**Zymomonas mobilis Mitochondrial processing peptidase-like protein (ZMO1890)**

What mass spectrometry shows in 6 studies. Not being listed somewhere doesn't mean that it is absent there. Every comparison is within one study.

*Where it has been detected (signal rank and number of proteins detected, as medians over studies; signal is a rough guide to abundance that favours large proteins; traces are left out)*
cultured cells: no. 840 of 1500 (6 studies, 830 to 960)

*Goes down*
cellobiose-adapted growth vs glucose growth, in cell pellets of Zymomonas mobilis ZM4 expressing Caulobacter crescentus glycosyl hydrolase GH3: 1.5x (n=3)
cellobiose-adapted growth vs glucose growth, in extracellular fraction (culture supernatant) of Zymomonas mobilis ZM4 expressing Caulobacter crescentus glycosyl hydrolase GH3: 1.8x (n=3)
aerobic vs anaerobic growth, rich medium, stationary phase, in Zymomonas mobilis ZM4 cells grown in rich medium with glucose: 1.5x (n=3)
6 h vs first sample during ammonium-limited shift to N2 fixation, in anaerobic minimal-medium cultures of Zymomonas mobilis ZM4 grown on glucose: 1.8x (n=3)
0.3 M ethanol vs untreated minimal medium, in Zymomonas mobilis ZM4 cultures grown anaerobically: 1.7x (n=3)
0.6 M ethanol vs untreated minimal medium, in Zymomonas mobilis ZM4 cultures grown anaerobically: 2.1x (n=3)
0.8 M ethanol vs untreated minimal medium, in Zymomonas mobilis ZM4 cultures grown anaerobically: 2.4x (n=3)
0.1 M isobutanol vs untreated minimal medium, in Zymomonas mobilis ZM4 cultures grown anaerobically: 1.6x (n=4)
0.15 M isobutanol vs untreated minimal medium, in Zymomonas mobilis ZM4 cultures grown anaerobically: 2x (n=4)